**Chlamydomonas reinhardtii CHLRE_11g478800v5, Uncharacterized protein**

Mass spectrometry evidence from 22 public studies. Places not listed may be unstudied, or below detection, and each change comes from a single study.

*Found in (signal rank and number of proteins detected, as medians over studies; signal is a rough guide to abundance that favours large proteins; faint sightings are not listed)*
cultured cells; rank 530 of 2600 (19 studies, middle half 370 to 650)

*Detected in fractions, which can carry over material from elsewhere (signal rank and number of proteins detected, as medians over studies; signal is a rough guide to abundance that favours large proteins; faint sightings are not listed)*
cultured cells, thylakoid membranes; rank 280 of 1300 (1 study)
cultured cells, membranes; rank 430 of 1800 (1 study)
cultured cells, thylakoids; rank 580 of 2200 (1 study)

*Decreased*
Chlamydomonas reinhardtii CC-4349 cells grown photoautotrophically; very low CO2 (24 h) vs high CO2, in CP12 deletion mutant: 1.7× (n=6)

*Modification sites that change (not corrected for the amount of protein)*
S20 phosphorylation (CHLRE_11g478800v5): Chlamydomonas reinhardtii cells; PetD ΔN vs wild type: 3× higher (n=4)